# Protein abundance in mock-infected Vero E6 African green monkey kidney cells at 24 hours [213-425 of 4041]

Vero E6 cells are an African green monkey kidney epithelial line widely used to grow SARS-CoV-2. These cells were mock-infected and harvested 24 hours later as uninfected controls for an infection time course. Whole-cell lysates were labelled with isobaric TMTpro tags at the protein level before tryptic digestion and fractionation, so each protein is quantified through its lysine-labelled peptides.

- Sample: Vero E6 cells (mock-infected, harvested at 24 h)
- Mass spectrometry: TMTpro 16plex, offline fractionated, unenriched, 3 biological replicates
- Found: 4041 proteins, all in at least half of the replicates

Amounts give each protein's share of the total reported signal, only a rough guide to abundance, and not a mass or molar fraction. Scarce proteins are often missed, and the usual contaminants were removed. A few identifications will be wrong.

| Gene name | Description | Abundance (ppm) |
| --- | --- | --- |
| SMC2 | Structural maintenance of chromosomes protein | 800 |
| DNM2 | Dynamin 2 | 790 |
| CCT2 | Chaperonin containing TCP1 subunit 2 | 790 |
| RPL9 | Ribosomal protein L9 | 790 |
| RPL18A | 60S ribosomal protein L18a | 790 |
| DDX5 | DEAD-box helicase 5 | 790 |
| SSRP1 | FACT complex subunit SSRP1 | 790 |
| SEC31A | SEC31 homolog A, COPII coat complex component | 780 |
| YWHAG | Tyrosine 3-monooxygenase/tryptophan 5-monooxygenase activation protein gamma | 780 |
| BZW2 | Basic leucine zipper and W2 domains 2 | 780 |
| PABPC4 | Polyadenylate-binding protein | 770 |
| CYFIP1 | Cytoplasmic FMR1-interacting protein | 770 |
| XRCC6 | X-ray repair cross complementing 6 | 770 |
| RPS8 | 40S ribosomal protein S8 | 770 |
| EIF4E2 | Eukaryotic translation initiation factor 4E family member 2 | 770 |
| KIF5B | Kinesin-like protein | 770 |
| HK2 | Hexokinase 2 | 770 |
| A0A0D9RFF7 | 40S ribosomal protein S4 | 770 |
| USP9X | Ubiquitin specific peptidase 9 X-linked | 760 |
| ST13 | ST13 Hsp70 interacting protein | 760 |
| ACLY | ATP citrate lyase | 760 |
| HNRNPA2B1 | Heterogeneous nuclear ribonucleoprotein A2/B1 | 760 |
| MSH6 | DNA mismatch repair protein | 750 |
| A0A0D9S6R4 | Ribosomal_L18_c domain-containing protein | 750 |
| PTPN11 | Tyrosine-protein phosphatase non-receptor type | 750 |
| MYBBP1A | MYB binding protein 1a | 750 |
| SLK | STE20 like kinase | 750 |
| A0A0D9S9I8 | 60S ribosomal protein L13 | 740 |
| A0A0D9RAQ7 | MICOS complex subunit | 740 |
| KPNA1 | Importin subunit alpha | 740 |
| DNAJB11 | J domain-containing protein | 740 |
| CAD | Carbamoyl-phosphate synthetase 2, aspartate transcarbamylase, and dihydroorotase | 740 |
| NDUFA2 | NADH dehydrogenase [ubiquinone] 1 alpha subcomplex subunit 2 | 740 |
| LONP1 | Lon protease homolog, mitochondrial | 740 |
| RSL1D1 | Ribosomal L1 domain containing 1 | 730 |
| PRDX6 | Peroxiredoxin 6 | 730 |
| SWAP70 | Switching B cell complex subunit SWAP70 | 730 |
| RPL26 | Ribosomal protein L26 | 730 |
| DNAJC13 | DnaJ heat shock protein family (Hsp40) member C13 | 730 |
| THRAP3 | Thyroid hormone receptor associated protein 3 | 730 |
| A0A0D9REC3 | Ig-like domain-containing protein | 730 |
| SEPTIN8 | Septin 8 | 730 |
| ITGA3 | Integrin subunit alpha 3 | 730 |
| CTPS1 | CTP synthase | 720 |
| TAGLN | Transgelin | 720 |
| A0A0D9RL86 | 60S ribosomal protein L4 | 720 |
| DDX19A | DEAD-box helicase 19A | 720 |
| SRSF3 | Serine and arginine rich splicing factor 3 | 720 |
| MRPS31 | Mitochondrial ribosomal protein S31 | 710 |
| RPL30 | Ribosomal protein L30 | 710 |
| GTF2I | General transcription factor IIi | 710 |
| RPS29 | Small ribosomal subunit protein uS14 | 710 |
| XPO1 | Exportin 1 | 700 |
| USP5 | Ubiquitin carboxyl-terminal hydrolase | 700 |
| GSN | Gelsolin | 700 |
| A0A0D9RD68 | Parathymosin | 700 |
| A0A0D9S9C5 | Protein S100 | 700 |
| ERC1 | ELKS/RAB6-interacting/CAST family member 1 | 700 |
| CACYBP | Calcyclin binding protein | 690 |
| A0A0D9SB66 | UBIQUITIN_CONJUGAT_2 domain-containing protein | 690 |
| EHD1 | EH domain containing 1 | 690 |
| A0A0D9SB20 | Translocon-associated protein subunit gamma | 690 |
| EIF2B1 | Eukaryotic translation initiation factor 2B subunit alpha | 680 |
| SRSF6 | Serine and arginine rich splicing factor 6 | 680 |
| PTK7 | Protein tyrosine kinase 7 (inactive) | 680 |
| A0A0D9RN97 | Aldo_ket_red domain-containing protein | 680 |
| ATP2B1 | Calcium-transporting ATPase | 680 |
| A0A0D9SAF6 | ADF-H domain-containing protein | 680 |
| TCEA1 | Transcription elongation factor A1 | 680 |
| TPD52L2 | TPD52 like 2 | 670 |
| CAPZB | F-actin-capping protein subunit beta | 670 |
| MTHFD1 | Methylenetetrahydrofolate dehydrogenase, cyclohydrolase and formyltetrahydrofolate synthetase 1 | 670 |
| RBM25 | RNA binding motif protein 25 | 670 |
| A0A0D9S9W1 | Coiled-coil_56 domain-containing protein | 670 |
| GNAI2 | G protein subunit alpha i2 | 670 |
| NAA15 | N(alpha)-acetyltransferase 15, NatA auxiliary subunit | 670 |
| PPP1CA | Serine/threonine-protein phosphatase | 660 |
| PITRM1 | Pitrilysin metallopeptidase 1 | 660 |
| HSP90B1 | Heat shock protein 90 beta family member 1 | 660 |
| MYO6 | Myosin VI | 660 |
| EIF4B | Eukaryotic translation initiation factor 4B | 660 |
| NOLC1 | Nucleolar and coiled-body phosphoprotein 1 | 660 |
| EFL1 | Elongation factor like GTPase 1 | 660 |
| ALPK2 | Alpha kinase 2 | 660 |
| PLCB3 | 1-phosphatidylinositol 4,5-bisphosphate phosphodiesterase | 650 |
| NIBAN2 | Niban apoptosis regulator 2 | 650 |
| PES1 | Pescadillo homolog | 650 |
| FLII | FLII actin remodeling protein | 650 |
| CTTN | Cortactin | 650 |
| A0A0D9SCE0 | Large ribosomal subunit protein eL21 | 650 |
| HSPD1 | Heat shock protein family D (Hsp60) member 1 | 640 |
| CCT7 | T-complex protein 1 subunit eta | 640 |
| IARS | Isoleucyl-tRNA synthetase | 640 |
| A0A0D9RG34 | RRM domain-containing protein | 640 |
| AP3D1 | AP-3 complex subunit delta | 640 |
| UBE2D1 | Ubiquitin conjugating enzyme E2 D1 | 640 |
| NSRP1 | Nuclear speckle splicing regulatory protein 1 | 640 |
| CORO1B | Coronin | 630 |
| CYP3A5 | Cytochrome P450 family 3 subfamily A member 5 | 630 |
| ARL6IP5 | PRA1 family protein | 630 |
| A0A0D9SBL4 | S10_plectin domain-containing protein | 630 |
| DNAJC10 | DnaJ homolog subfamily C member 10 | 630 |
| DNAJB1 | DnaJ heat shock protein family (Hsp40) member B1 | 630 |
| TBRG4 | Transforming growth factor beta regulator 4 | 630 |
| TSN | Translin | 630 |
| G3BP1 | G3BP stress granule assembly factor 1 | 620 |
| FTL | Ferritin | 620 |
| CCAR2 | Cell cycle and apoptosis regulator 2 | 620 |
| RTCB | RNA-splicing ligase RtcB homolog | 620 |
| ACOT7 | Acyl-CoA thioesterase 7 | 620 |
| DDX1 | DEAD-box helicase 1 | 620 |
| MRPS9 | Mitochondrial ribosomal protein S9 | 620 |
| TXNDC5 | Thioredoxin domain containing 5 | 620 |
| PWP2 | Periodic tryptophan protein 2 homolog | 620 |
| UBTF | Upstream binding transcription factor | 610 |
| DARS | Aspartyl-tRNA synthetase | 610 |
| C9orf64 | Queuosine salvage protein | 610 |
| HUWE1 | HECT, UBA and WWE domain containing E3 ubiquitin protein ligase 1 | 610 |
| MRPL39 | Mitochondrial ribosomal protein L39 | 610 |
| MRPS22 | Mitochondrial ribosomal protein S22 | 610 |
| SART3 | Spliceosome associated factor 3, U4/U6 recycling protein | 610 |
| A0A0D9R0E9 | Ribonucloprotein | 610 |
| RPL27 | 60S ribosomal protein L27 | 610 |
| UQCRFS1 | Cytochrome b-c1 complex subunit Rieske, mitochondrial | 610 |
| NPM1 | Nucleophosmin 1 | 600 |
| RNF20 | E3 ubiquitin protein ligase | 600 |
| LASP1 | LIM and SH3 protein 1 | 600 |
| SRRT | Serrate, RNA effector molecule | 600 |
| GNL1 | G protein nucleolar 1 (putative) | 600 |
| HADHA | Hydroxyacyl-CoA dehydrogenase trifunctional multienzyme complex subunit alpha | 600 |
| ITSN1 | Intersectin 1 | 600 |
| RPSA | 40S ribosomal protein SA | 600 |
| RRBP1 | Ribosome binding protein 1 | 600 |
| PLIN3 | Perilipin | 600 |
| GLOD4 | Glyoxalase domain containing 4 | 600 |
| RDX | Radixin | 600 |
| THOP1 | Thimet oligopeptidase 1 | 600 |
| ELP1 | Elongator complex protein 1 | 600 |
| INF2 | Inverted formin, FH2 and WH2 domain containing | 600 |
| NOC2L | NOC2 like nucleolar associated transcriptional repressor | 600 |
| RRAS2 | RAS related 2 | 590 |
| FLNB | Filamin B | 590 |
| HIST1H2BB | Histone H2B | 590 |
| UMPS | Uridine monophosphate synthetase | 590 |
| LUC7L | LUC7 like | 590 |
| CLIC4 | Chloride intracellular channel protein | 590 |
| RPS7 | 40S ribosomal protein S7 | 590 |
| ABCF2 | ATP-binding cassette sub-family F member 2 | 590 |
| DNAJC9 | DnaJ heat shock protein family (Hsp40) member C9 | 590 |
| PURA | Purine rich element binding protein A | 590 |
| HNRNPA3 | Heterogeneous nuclear ribonucleoprotein A3 | 580 |
| EPS8 | Epidermal growth factor receptor pathway substrate 8 | 580 |
| H2AFJ | Histone H2A | 580 |
| CUL3 | Cullin 3 | 580 |
| CDC37 | Cell division cycle 37 | 580 |
| PPFIA1 | PTPRF interacting protein alpha 1 | 580 |
| BAZ1B | Bromodomain adjacent to zinc finger domain 1B | 580 |
| SF3A1 | Splicing factor 3a subunit 1 | 580 |
| SRSF2 | Serine and arginine rich splicing factor 2 | 580 |
| ASL | Argininosuccinate lyase | 580 |
| MCM2 | DNA helicase | 580 |
| NOP14 | NOP14 nucleolar protein | 580 |
| EFTUD2 | Elongation factor Tu GTP binding domain containing 2 | 570 |
| TCERG1 | Transcription elongation regulator 1 | 570 |
| EPB41L1 | Erythrocyte membrane protein band 4.1 like 1 | 570 |
| TJP1 | Tight junction protein 1 | 570 |
| ABCC4 | ATP binding cassette subfamily C member 4 | 570 |
| TSNAX | Translin associated factor X | 570 |
| KPNB1 | Karyopherin subunit beta 1 | 570 |
| GTF2B | General transcription factor IIB | 570 |
| NCAPD2 | Condensin complex subunit 1 | 570 |
| ETFB | Electron transfer flavoprotein subunit beta | 570 |
| NUP155 | Nucleoporin 155 | 570 |
| AK2 | Adenylate kinase 2, mitochondrial | 570 |
| CDC5L | Cell division cycle 5 like | 570 |
| TSG101 | Tumor susceptibility 101 | 570 |
| ANP32A | Acidic nuclear phosphoprotein 32 family member A | 570 |
| HMGA1 | High mobility group AT-hook 1 | 560 |
| FKBP2 | Peptidylprolyl isomerase | 560 |
| DYNC2H1 | Dynein cytoplasmic 2 heavy chain 1 | 560 |
| KLC1 | Kinesin light chain 1 | 560 |
| GBE1 | 1,4-alpha-glucan branching enzyme 1 | 560 |
| HYOU1 | Hypoxia up-regulated 1 | 560 |
| SLC4A2 | Anion exchange protein | 560 |
| SMC4 | Structural maintenance of chromosomes protein | 560 |
| ACADM | Acyl-CoA dehydrogenase medium chain | 560 |
| SEC23A | Protein transport protein SEC23 | 560 |
| PPP1R12A | Protein phosphatase 1 regulatory subunit | 560 |
| CCT5 | Chaperonin containing TCP1 subunit 5 | 560 |
| CCDC86 | Coiled-coil domain containing 86 | 560 |
| SAMHD1 | SAM and HD domain containing deoxynucleoside triphosphate triphosphohydrolase 1 | 560 |
| DLST | Dihydrolipoamide S-succinyltransferase | 550 |
| CALR | Calreticulin | 550 |
| DCUN1D1 | DCN1-like protein | 550 |
| CNP | 2,3-cyclic-nucleotide 3-phosphodiesterase | 550 |
| GOLGB1 | Golgin B1 | 550 |
| VAMP3 | Vesicle associated membrane protein 3 | 550 |
| FAM50A | Family with sequence similarity 50 member A | 550 |
| LARP1 | La ribonucleoprotein domain family member 1 | 550 |
| HSPH1 | Heat shock protein family H (Hsp110) member 1 | 550 |
| ATP1A1 | Sodium/potassium-transporting ATPase subunit alpha | 550 |
| PSMD7 | Proteasome 26S subunit, non-ATPase 7 | 550 |
| COLGALT1 | Collagen beta(1-O)galactosyltransferase 1 | 550 |
| VDAC1 | Non-selective voltage-gated ion channel VDAC1 | 550 |
| PFKL | ATP-dependent 6-phosphofructokinase | 540 |
| RALA | RAS like proto-oncogene A | 540 |
| MCM3 | DNA helicase | 540 |
| GTPBP4 | Nucleolar GTP-binding protein 1 | 540 |
| NAA10 | N(alpha)-acetyltransferase 10, NatA catalytic subunit | 540 |
| DDX3Y | DEAD-box helicase 3 Y-linked | 540 |
| POLR2B | DNA-directed RNA polymerase subunit beta | 540 |
| CHMP7 | Charged multivesicular body protein 7 | 540 |
| DHX15 | DEAH-box helicase 15 | 540 |